## Bos taurus MAGT1 Dolichyl-diphosphooligosaccharide--protein glycosyltransferase subunit MAGT1

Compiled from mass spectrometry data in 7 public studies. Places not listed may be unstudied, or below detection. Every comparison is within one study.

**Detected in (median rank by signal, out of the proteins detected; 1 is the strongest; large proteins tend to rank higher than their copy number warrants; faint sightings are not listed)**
  myoblasts: no. 460 of 4800 (1 study)
  granulosa cells: no. 690 of 4100 (1 study)
  cumulus cells: no. 770 of 2100 (1 study)
  blastocyst: no. 1100 of 2300 (1 study)
  endometrial epithelial cells: no. 970 of 1700 (1 study)
  MDBK cells (Bos taurus with Caprine alphaherpesvirus 1): no. 1900 of 3100 (1 study)
  MDBK cells: no. 1900 of 3100 (1 study)
  kidney: no. 2800 of 5200 (1 study)